# Cpq, Carboxypeptidase Q in Mus musculus [Q9WVJ3]

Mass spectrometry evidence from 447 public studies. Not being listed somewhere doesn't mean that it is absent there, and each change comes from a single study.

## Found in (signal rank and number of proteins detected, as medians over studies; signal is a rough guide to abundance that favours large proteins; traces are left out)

liver endothelial cells: no. 220 of 4100 (1 study)
ascites: no. 150 of 1500 (2 studies, 140 to 170)
dorsal root ganglion macrophages: no. 210 of 1900 (1 study)
pancreatic islets: no. 390 of 5500 (7 studies, 130 to 1300)
visceral adipose tissue: no. 430 of 6300 (2 studies, 230 to 620)
embryo: no. 430 of 5700 (1 study)
splenic red pulp macrophages: no. 460 of 6400 (1 study)
pancreatic beta cells: no. 300 of 2700 (2 studies, 230 to 370)
cerebrospinal fluid: no. 180 of 900 (8 studies, middle half 160 to 190)
reprogrammed hepatocytes: no. 400 of 3800 (1 study)
brain interstitial fluid: no. 150 of 510 (1 study)
blood serum: no. 180 of 680 (4 studies, 150 to 190)
urine: no. 170 of 610 (5 studies, 80 to 380)
sperm: no. 520 of 4200 (3 studies, 260 to 780)
subcutaneous adipose tissue: no. 640 of 6200 (2 studies, 590 to 690)
epididymal white adipose tissue: no. 590 of 4800 (5 studies, 550 to 1800)
blood plasma: no. 190 of 460 (17 studies, middle half 150 to 200)
skin fibroblasts: no. 650 of 5400 (1 study)
hematopoietic stem cells: no. 650 of 5100 (2 studies, 460 to 830)
gonadal adipose tissue: no. 860 of 6400 (1 study)
saliva: no. 570 of 2700 (1 study)
spinal cord stem cell cultures: no. 800 of 4900 (1 study)
glomeruli: no. 1100 of 9700 (1 study)
glomerulus: no. 830 of 5100 (4 studies, 650 to 2200)
gonadal white adipocytes: no. 1000 of 7600 (1 study)
intestinal crypts: no. 760 of 4100 (1 study)
microglia: no. 920 of 6000 (9 studies, middle half 560 to 1600)
efferent mesenteric lymph: no. 230 of 350 (1 study)
quadriceps muscle: no. 800 of 4200 (2 studies, 170 to 1400)
seminal vesicle fluid: no. 290 of 530 (2 studies, 68 to 510)
subcutaneous white adipose tissue: no. 990 of 6100 (3 studies, 820 to 1400)
tendon: no. 780 of 3600 (1 study)
podocytes: no. 960 of 5500 (2 studies, 750 to 1200)
testis: no. 1000 of 5500 (8 studies, middle half 780 to 1200)
spinal cord macrophages: no. 1300 of 8400 (1 study)
peritoneal macrophages: no. 1200 of 6800 (1 study)
blood myeloid cells: no. 1100 of 6000 (1 study)
bone marrow: no. 1200 of 6200 (3 studies, 310 to 1400)
feces (microbial community with Mus musculus): no. 420 of 750 (1 study)
liver: no. 1100 of 4800 (89 studies, middle half 950 to 1500)
synovial fluid: no. 730 of 2000 (1 study)
kidney glomerulus: no. 1600 of 8800 (1 study)
thoracic aorta: no. 1500 of 7900 (1 study)
nucleus pulposus: no. 1100 of 4300 (1 study)
ovary: no. 1500 of 6900 (2 studies, 1400 to 1500)
kidney cortex: no. 720 of 1700 (1 study)
kidney tubules: no. 1400 of 6100 (2 studies, 1200 to 1500)
adipose tissue: no. 1500 of 6500 (1 study)
primary myoblasts: no. 1300 of 5000 (2 studies, 1200 to 1500)
intestinal epithelial cells: no. 1700 of 7300 (1 study)
lung fibroblasts: no. 1600 of 7100 (1 study)
spleen: no. 1600 of 7000 (10 studies, middle half 1500 to 2900)
cochlea: no. 700 of 1300 (1 study)
kidney: no. 1400 of 5200 (24 studies, middle half 1100 to 2100)
MIN6 cells: no. 1500 of 5600 (2 studies, 1300 to 1700)
jejunum: no. 1700 of 7600 (2 studies, 1200 to 2200)
femur: no. 1200 of 3700 (2 studies, 780 to 1700)
ear dermis: no. 900 of 2000 (1 study)
primary hepatocytes: no. 1400 of 4900 (2 studies, 720 to 2200)
aorta: no. 1400 of 4400 (3 studies, 1300 to 1900)
left ventricle: no. 1500 of 4800 (5 studies, 1100 to 2900)
liver sinusoidal endothelial cells: no. 1700 of 6500 (1 study)
circle of Willis: no. 1400 of 4000 (1 study)
brain endothelial cells: no. 1400 of 4300 (5 studies, 960 to 1800)
gonadal white adipose tissue: no. 720 of 1000 (1 study)
forearm bone: no. 1800 of 6400 (1 study)
pelvis: no. 1700 of 6100 (1 study)
cardiomyocytes: no. 1700 of 5800 (2 studies, 1600 to 1800)
calvarial osteoblasts: no. 1600 of 4800 (1 study)
left atrium: no. 1600 of 5300 (2 studies, 1000 to 2300)
prostate: no. 1300 of 3100 (2 studies, 680 to 1900)
C2C12 myotubes: no. 1400 of 3800 (3 studies, 1100 to 1500)
astrocytes: no. 1900 of 6800 (2 studies, 1800 to 2000)
brown adipose tissue: no. 1600 of 4600 (9 studies, middle half 1300 to 1800)
pericytes: no. 1700 of 5000 (1 study)
neural stem cells: no. 1500 of 4000 (1 study)
hepatocytes: no. 1700 of 5300 (4 studies, 690 to 2600)
lung: no. 1900 of 6000 (16 studies, middle half 1600 to 2400)
colon enterocytes: no. 940 of 1500 (1 study)
lineage-negative bone marrow cells: no. 1600 of 4000 (1 study)
3T3-L1 adipocytes: no. 1400 of 3000 (1 study)
heart infarct border zone: no. 1300 of 2900 (1 study)
bronchoalveolar lavage fluid: no. 1100 of 1900 (2 studies, 630 to 1500)
submandibular gland: no. 1600 of 3900 (1 study)
bone marrow neutrophils: no. 1600 of 4000 (3 studies, 1300 to 3000)
muscle stem cells: no. 1900 of 5900 (2 studies, 1900 to 2000)
right atrium: no. 1900 of 5500 (2 studies, 1200 to 2600)
intestine: no. 2300 of 7600 (3 studies, 1700 to 3500)
lymph node fibroblastic reticular cells: no. 1400 of 2800 (1 study)
sublingual gland: no. 1600 of 3900 (1 study)
stomach: no. 2300 of 7700 (3 studies, 2000 to 2800)
calvaria: no. 1800 of 4600 (1 study)
colon: no. 1600 of 3400 (11 studies, middle half 880 to 2100)
skin: no. 2000 of 5500 (2 studies, 600 to 3400)
lung neutrophils: no. 1700 of 4000 (2 studies, 1100 to 2400)
EpH4 cells: no. 1200 of 1800 (1 study)
alveolar macrophages: no. 1700 of 4000 (1 study)
distal colon: no. 2100 of 6000 (1 study)
large intestine: no. 2400 of 7300 (1 study)
NIH-3T3 cells: no. 2000 of 5300 (4 studies, 1300 to 3100)
cortical thymic epithelial cells: no. 1500 of 2900 (1 study)
heart: no. 1900 of 4300 (22 studies, middle half 1500 to 2100)
cardiac outflow tract: no. 2400 of 6200 (1 study)
sciatic nerve: no. 2500 of 6700 (4 studies, 1900 to 3000)
pancreatic epithelial cells: no. 2200 of 5400 (1 study)
cortical astrocytes: no. 2400 of 6500 (1 study)
right ventricle: no. 2100 of 4800 (4 studies, 1100 to 2800)
Y1 cells: no. 1800 of 3400 (1 study)
soleus muscle: no. 2200 of 4800 (5 studies, 1100 to 2900)
tibialis anterior muscle: no. 1700 of 3000 (1 study)
tenocytes: no. 2500 of 6200 (1 study)
small intestine epithelium: no. 2200 of 4900 (1 study)
gastrocnemius muscle: no. 2100 of 4300 (2 studies, 1700 to 2500)
diaphragm: no. 2500 of 6100 (1 study)
spermatogonia: no. 2700 of 7300 (1 study)
paw skin: no. 2700 of 6900 (2 studies, 2200 to 3100)
bone marrow-derived macrophages: no. 2400 of 5600 (8 studies, middle half 2300 to 3300)
lens: no. 1800 of 3100 (2 studies, 1700 to 1900)
colon epithelial cells: no. 2500 of 5800 (4 studies, 1500 to 3200)
lung tumor: no. 2300 of 5000 (2 studies, 2200 to 2400)
blood basophils: no. 2000 of 3700 (1 study)
preMegE bone marrow progenitors: no. 2200 of 4200 (1 study)
heart left ventricle: no. 2400 of 5000 (3 studies, 2200 to 2400)
neuroblastoma tumor: no. 3100 of 8200 (2 studies, 1200 to 5000)
cecum: no. 2200 of 4200 (1 study)
fibroblasts: no. 2700 of 6400 (2 studies, 2200 to 3200)
skeletal muscle: no. 2400 of 5100 (4 studies, 1800 to 3600)
superior mesenteric artery: no. 1700 of 2400 (1 study)
forebrain: no. 3000 of 7600 (1 study)
pancreatic ductal adenocarcinoma xenograft (Homo sapiens with Mus musculus): no. 1800 of 2800 (1 study)
cortical cultures: no. 2300 of 4200 (1 study)
thymus: no. 3100 of 7900 (2 studies, 2900 to 3300)
proximal colon: no. 2700 of 5900 (1 study)
AML12 cells: no. 2300 of 4100 (1 study)
pancreas: no. 3200 of 7900 (1 study)
embryo head: no. 3100 of 7400 (1 study)
retina: no. 2900 of 6800 (2 studies, 2600 to 3300)
cortical cultures (Mus musculus with Human alphaherpesvirus 1): no. 2300 of 4100 (1 study)
hippocampus: no. 3000 of 7000 (6 studies, 2600 to 4800)
alveolar type 2 cells: no. 2200 of 3700 (1 study)
mesangial cells: no. 2200 of 3500 (1 study)
forepaw: no. 2200 of 3500 (1 study)
muscle-tendon junction: no. 2200 of 3400 (1 study)
embryonic fibroblasts: no. 3100 of 6900 (10 studies, middle half 1800 to 4300)
inhibitory forebrain neurons: no. 2300 of 3800 (1 study)
spermatocytes: no. 3200 of 7000 (1 study)
dorsal root ganglion: no. 3400 of 7900 (3 studies, 2800 to 3400)
cortex: no. 3100 of 6700 (1 study)
colon (Mus musculus with Citrobacter rodentium): no. 2600 of 4700 (1 study)
small intestine: no. 3000 of 6000 (2 studies, 3000 to 3100)
LLC cells: no. 2900 of 5500 (1 study)
muscle: no. 2300 of 3500 (2 studies, 2300 to 2400)
forebrain excitatory neurons: no. 2800 of 4700 (1 study)
MutuDC cells: no. 3300 of 6400 (1 study)
cultured microglia: no. 3400 of 7000 (1 study)
macrophages: no. 3000 of 5500 (2 studies, 2300 to 3800)
preCFU-E bone marrow progenitors: no. 2800 of 4400 (1 study)
cerebellum: no. 3400 of 6500 (4 studies, 860 to 4700)
liver-recruited macrophages: no. 2900 of 4600 (1 study)
cerebral cortex: no. 3600 of 7100 (4 studies, 3100 to 4800)
head: no. 3200 of 5800 (1 study)
cortico-hippocampal neurons: no. 2600 of 3800 (1 study)
Hoxb8-derived macrophages: no. 2800 of 4300 (1 study)
AML cells: no. 3200 of 5600 (1 study)
bone marrow monocytes: no. 2800 of 4200 (1 study)
gastric epithelial cells: no. 2900 of 4400 (1 study)
preosteoclasts: no. 3300 of 5600 (1 study)
round spermatids: no. 3600 of 6100 (2 studies, 3300 to 3800)
spinal cord: no. 3800 of 6900 (1 study)
embryonic stem cells: no. 3700 of 6400 (1 study)
brain: no. 4000 of 6900 (13 studies, middle half 3700 to 4500)
colon epithelium (Mus musculus with Citrobacter rodentium): no. 3800 of 6300 (1 study)
hepatoma cells: no. 4500 of 8600 (1 study)
ileum: no. 4000 of 6100 (1 study)
J774A.1 cells: no. 3900 of 5900 (1 study)
C2C12 cells: no. 4600 of 7200 (1 study)
thalamus: no. 5500 of 8800 (1 study)
mammary xenograft tumor (Homo sapiens with Mus musculus): no. 5300 of 8100 (1 study)

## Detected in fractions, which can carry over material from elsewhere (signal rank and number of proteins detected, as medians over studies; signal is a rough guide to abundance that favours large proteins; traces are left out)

mesothelial cells, cytosol: no. 180 of 4200 (1 study)
embryonic fibroblasts, culture medium: no. 170 of 2300 (2 studies, 150 to 180)
blood serum, glycoprotein enrichment: no. 100 of 600 (1 study)
9091 pancreatic cancer cells, culture medium: no. 280 of 2700 (1 study)
reprogrammed hepatocytes, culture medium: no. 230 of 1700 (1 study)
8661 pancreatic cancer cells, culture medium: no. 310 of 2600 (1 study)
brain endothelial cells, culture medium: no. 270 of 2000 (1 study)
hippocampus, cytosol: no. 540 of 7800 (1 study)
small intestinal epithelial cells, cytosol: no. 450 of 4900 (1 study)
cerebral cortex, synaptosomes: no. 630 of 8100 (1 study)
blood serum, depleted of abundant proteins: no. 290 of 1700 (2 studies, 220 to 370)
hippocampus, synaptosomes: no. 640 of 8100 (1 study)
splenic dendritic cells, intracellular compartment: no. 280 of 1500 (1 study)
primary hepatocytes, culture medium: no. 400 of 2900 (1 study)
kidney tubular epithelial cells, mitochondria: no. 290 of 1400 (1 study)
mesothelial cells, membranes: no. 620 of 6000 (1 study)
liver, mitochondria: no. 410 of 2300 (4 studies, 250 to 480)
astrocytes, culture medium: no. 520 of 3400 (1 study)
gonadal white adipocytes, culture medium: no. 770 of 6900 (1 study)
dental epithelium, nucleus: no. 470 of 2000 (1 study)
cerebral cortex, cytosol: no. 960 of 8200 (1 study)
cancer-associated fibroblasts, culture medium: no. 640 of 3400 (1 study)
fibroblasts, culture medium: no. 520 of 1900 (2 studies, 350 to 680)
small intestinal epithelial cells, membranes: no. 960 of 6400 (1 study)
pancreatic cancer cells, culture medium: no. 670 of 2800 (1 study)
bone marrow neutrophils, neutrophil extracellular traps: no. 920 of 4600 (1 study)
brown adipose tissue, mitochondria: no. 1100 of 4300 (1 study)
liver, cytoplasm: no. 1400 of 6600 (1 study)
bone marrow neutrophils, neutrophil extracellular traps (Mus musculus with SFTS virus): no. 1200 of 4200 (1 study)
brain microvessels, microvascular fragments: no. 1900 of 9100 (1 study)
bone marrow, membranes: no. 2300 of 8500 (1 study)

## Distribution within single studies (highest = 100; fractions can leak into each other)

podocytes 100, mesangial cells 10
liver 100, kidney 69, brain 19
kidney 100, lung 83, spleen 51
tendon 100, muscle-tendon junction 10, skeletal muscle 6
kidney 100, liver 95, brain 20
subcutaneous white adipose tissue 100, gonadal adipose tissue 95, kidney 80, liver 65, down to brain 14
sciatic nerve 100, dorsal root ganglion 81, paw skin 78, dorsal spinal cord 33

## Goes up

secreted proteins in concentrated culture supernatant of mouse 9091 pancreatic cancer cells; trametinib plus nintedanib (7 days) vs untreated: 1.8× (n=3)
adipocyte-derived extracellular vesicles from epididymal white adipose tissue of male C57BL/6J mice, isolated by ultracentrifugation; obese vs lean mice, ultracentrifugation-isolated AdEVs: 1.8× (n=4)
aorta arch of adult male Ldlr-/- mice; high-fat diet vs normal chow diet: 1.6× (n=5)
aorta segments of adult male Ldlr-/- mice; angiotensin II infusion vs saline: 2.2× (n=48)
aorta of Ldlr-deficient mice; high-fat diet vs regular chow diet, 6 months: 5.3× (n=4)
C2C12 mouse myoblast cells; Zbed6 knockout vs wild type: 3.3×
conditioned serum-free medium of differentiated C2C12 myotubes; insulin (10 nM, 6 h) vs untreated: 1.9× (n=5)
cecum of adult female C57BL/6J mice; germ-free vs conventional microbiota: 2.1× (n=7)
gastrocnemius muscle of adult male mice; COX10 knockout vs wild type: 1.6× (n=3)
hearts of mice; Rbm20-R636Q homozygous (DCM) vs wild type, both given PBS: 1.3× (n=4)
mouse Hepa1-6 hepatoma cells; 6-AN/Cys@ZIF-8 (24 h) vs untreated: 1.8× (n=4)
kidney of adult mice; unilateral ureteral obstruction vs sham operation: 1.6× (n=5)
primary hepatocytes isolated from liver of adult male C57BL/6NTac mice and 2D-cultured vs liver of adult male C57BL/6NTac mice; 24 h 2D culture of primary hepatocytes vs whole liver: 1.8× (n=8)
spleen of C57BL/6J mice; 4 weeks vs 1 week of age: 1.7× (n=10)

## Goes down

blood plasma of C57BL/6J wild-type mice; Candida albicans infection vs naive, in wild-type mice: 2.5× (n=6)
blood plasma of aged female C57BL/6J mice; HFpEF model (high-fat diet plus angiotensin II, vehicle) vs sham control on chow: 1.7× (n=6)
blood plasma of 8-week-old C57BL/6J wild-type mice; yeast infection (72 h) vs naive, in wild-type mice: 2.5× (n=6)
blood plasma of haptoglobin-knockout mice; 5 days after Trypanosoma brucei brucei infection vs before infection, in haptoglobin-knockout mice: 1.9× (n=4)
Ly6C-high CD11b-low monocytes (homeostatic osteoclast precursors) sorted from bone marrow of mice; chronic inflammation vs control, in CD11b-low precursors: 2× (n=4)
flow-sorted bone marrow neutrophils of adult mice; Candida albicans infection (5 days) vs PBS injection: 2.9× (n=3)
primary CD4+ T cells from mice transduced with a Foxk1 vector vs primary CD4+ T cells from mice transduced with an empty vector; FOXK1 overexpression vs empty vector, both activated with CD3/CD28 for 24 h: 1.6× (n=4)
primary CD4+ T cells from mice transduced with an empty vector; CD3/CD28 activation for 48 h vs non-stimulated, empty vector: 2.6× (n=4)
CD8+ T cells from wild-type mice; CD3/CD28 stimulation for 48 h vs not stimulated, Foxk1 knockout: quantified only in KO unstimulated (n=4)
FFPE colon tissue of mice; DSS colitis vs untreated: 2.7× (n=3)
isolated colonic epithelial cells of mice; epithelial Dhps deletion vs floxed control, both infected with Citrobacter rodentium: 2.1× (n=3)
EpCAM+ colonic epithelial cells sorted from distal colon of C57BL/6 mice; wild-type C. rodentium-attached cells (6 dpi) vs uninfected: 2.8× (n=3)
EpCAM+ colonic epithelial cells sorted from distal colon of C57BL/6 mice; CRM12 C. rodentium-attached cells (6 dpi) vs uninfected: 2× (n=3)
intestinal epithelial cells isolated from the colon of mice; wild-type Citrobacter rodentium infection vs uninfected: 2.1× (n=2)
mouse small intestinal organoids grown in culture; hymeglusin vs untreated control: 2.3× (n=3)
J774.2 mouse macrophage cells; Mycobacterium tuberculosis infection (MOI 5, 24 h) vs uninfected: 1.8× (n=3)
mitochondria isolated from liver of adult C3H/HeJ mice; DEN-induced tumor vs saline-treated liver: 4.1× (n=8)
mitochondria isolated from liver of adult C3H/HeJ mice; DEN-induced tumor vs nontumor tissue of DEN-treated mice: 2.1× (n=9)
liver of mice fed a choline-deficient, L-amino acid-defined, high-fat diet; CGI-58 ASO vs control ASO, both on CDAHFD: 1.6× (n=6)
liver tissue of adult male C57BL/6N mice on a high-fat diet vs liver tissue of adult male C57BL/6N mice on a chow diet; high-fat diet vs chow diet, both vehicle-treated: 2× (n=3)
liver of adult male C57BL/6J mice; high-fat diet vs normal chow diet: 2.3× (n=2)
livers of adult female mice after 24 h fasting; hepatocyte Tsc1 knockout vs wild type: 1.4× (n=4)
liver of mice; advanced NASH (fibrotic) vs normal: 1.7× (n=8)
liver of mice; liver-specific Lonp1 knockout vs wild type: 1.8× (n=3)
cytoplasmic fraction of livers from 3-month-old C57BL/6 mice; hepatocyte-specific Atg7 knockout vs control: 1.6×
liver of mice; high-fat diet vs normal chow diet: 1.6× (n=8)
mouse macrophages in culture; Neisseria OMVs (50 µg/mL, 24 h) vs PBS: 1.7× (n=3)
CD11b-positive microglia isolated from cerebrum of mice; APP NL-G-F knock-in vs wild type, 6 months old: 1.7× (n=3)
MutuDC dendritic cell line from mouse; CpG vs mock: 2× (n=3)
NIH3T3 mouse fibroblast stable clones expressing human Erk1; day 3 vs day 1 after plating, wild-type Erk1: 1.8× (n=3)
paw skin (dermis and epidermis) of C57BL/6J mice; 14-week-old vs 4-week-old females: 1.9× (n=4)

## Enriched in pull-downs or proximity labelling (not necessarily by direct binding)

anti-HA pull-downs from immortalized mouse embryonic fibroblasts; LysoTag lysosome IP vs mock IP, wild-type VPS35: 25× (n=6)
anti-HA pull-downs from immortalized mouse embryonic fibroblasts; LysoTag lysosome IP vs mock IP, VPS35 D620N: 36× (n=6)
anti-HA pull-downs from homozygous VPS35 D620N knock-in mouse embryonic fibroblasts; LysoTag lysosome IP vs mock IP: 16× (n=6)
lysosomal immunoprecipitates from doxycycline-inducible Cas9 mouse embryonic fibroblasts expressing TMEM192 tags; TMEM192-3xHA Lyso-IP vs TMEM192-2xFlag control IP: 3.9× (n=4)
lysosome immunoprecipitates from liver of adult mice; LysoTag (L+) lysosome IP vs control (L-) IP: 63× (n=3)

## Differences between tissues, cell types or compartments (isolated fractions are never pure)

Mus musculus; brain capillary fraction vs whole brain lysate: 3.2× higher (n=4)
Mus musculus; isolated brain endothelial cells vs full brain tissue: 5.9× higher (n=4)
Mus musculus; distal vs proximal colon epithelium: 2.1× higher (n=4)
Mus musculus; dorsal spinal cord vs dorsal root ganglia: 2.3× lower (n=6)
Mus musculus; kidney vs brain: 3.6× higher (n=2)
Mus musculus; kidney vs brain: 4.8× higher (n=2)
Mus musculus nuclear extract; kidney vs liver, ZT10: 2.5× lower (n=3)
heart tissue of mice; left atrium vs left ventricle: 1.7× higher (n=3)
Mus musculus; liver vs brain: 5.3× higher (n=2)
Mus musculus; liver vs brain: 4.6× higher (n=2)
Mus musculus; preCFU-E vs preMegE, both wild type: 1.7× lower (n=3)
soleus muscle of mice, dissected into parts; tendon vs central muscle: 13× higher (n=4)
soleus muscle of mice, dissected into parts; tendon vs muscle-tendon junction: 7.8× higher (n=4)
Mus musculus; thymus vs spleen: quantified only in spleen (n=3)